H16_A0496 DUF5666 domain-containing protein, Cupriavidus necator

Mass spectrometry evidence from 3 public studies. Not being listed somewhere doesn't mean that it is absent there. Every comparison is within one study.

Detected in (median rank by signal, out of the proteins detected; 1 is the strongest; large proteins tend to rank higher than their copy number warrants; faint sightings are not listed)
cultured cells; #60 of 2000 (3 studies, 32 to 220)

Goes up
5% CO2 vs 0.05% CO2 — Cupriavidus necator H16 strain 2071 autotrophic cultures — 1.7x (n=3)

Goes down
dilution rate 0.25 per h vs 0.05 per h, both fructose-limited — Cupriavidus necator H16 cells from substrate-limited chemostats — 14x (n=4)
dilution rate 0.25 per h vs 0.05 per h, both formate-limited — Cupriavidus necator H16 cells from substrate-limited chemostats — 6.7x (n=4)